## swsn-1, SWI/SNF complex subunit SMARCC2 in Caenorhabditis elegans

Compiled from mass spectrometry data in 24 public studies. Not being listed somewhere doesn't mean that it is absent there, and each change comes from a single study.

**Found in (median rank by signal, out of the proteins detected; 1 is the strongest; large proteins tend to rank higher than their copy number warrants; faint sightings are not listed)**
- young adult  rank 890 of 5200 (2 studies, 760 to 1000)
- embryo  rank 650 of 1900 (1 study)
- whole organism  rank 1100 of 4100 (6 studies, 880 to 1700)
- dauer larva  rank 1000 of 3100 (1 study)
- larva  rank 1200 of 3300 (1 study)
- whole animal  rank 1500 of 4700 (4 studies, 930 to 1900)
- whole body  rank 1700 of 5100 (5 studies, 830 to 1900)
- gonad  rank 1700 of 2500 (1 study)

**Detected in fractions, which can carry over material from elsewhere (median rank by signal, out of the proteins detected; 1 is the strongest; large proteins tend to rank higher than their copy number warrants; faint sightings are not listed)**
- whole-animal lysate, insoluble fraction  rank 440 of 2700 (1 study)
- whole-animal lysate, soluble fraction  rank 560 of 4000 (1 study)

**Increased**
- day 6 vs day 0, wild type [insoluble protein aggregates from Caenorhabditis elegans]: 2.3× (n=3)
- ufd-3 mutant vs wild type [whole Caenorhabditis elegans worms]: 1.6× (n=3)
- day 5 vs day 1 of adulthood, wild type [whole adult C. elegans worms]: 1.6× (n=4)
- adult day 12 vs adult day 2, both control RNAi [whole adult Caenorhabditis elegans worms fed E. coli HT115]: 1.7× (n=5)

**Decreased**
- adult day 5 vs adult day 1 [single whole adult Caenorhabditis elegans worms]: 1.6× (n=11)
- added Hsp16.2 vs no added chaperone [insoluble fraction of lysate from non-synchronized hsp-17 deletion Caenorhabditis elegans heated at 37 °C]: 1.6× (n=4)

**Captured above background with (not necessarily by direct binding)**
- anti-Lys48-linked polyubiquitin IP vs anti-FLAG control IP [immunoprecipitates from wild-type Caenorhabditis elegans at day 5 of adulthood]: quantified only in K48 polyUb IP (n=3)
- DAF-16::TurboID pull-down in daf-2(e1370) vs control line pull-down [streptavidin pull-downs of biotinylated proteins from whole Caenorhabditis elegans animals]: 41× (n=3)

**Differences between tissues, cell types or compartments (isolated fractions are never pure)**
- gonad vs intestine [Caenorhabditis elegans]: 2.1× higher (n=3)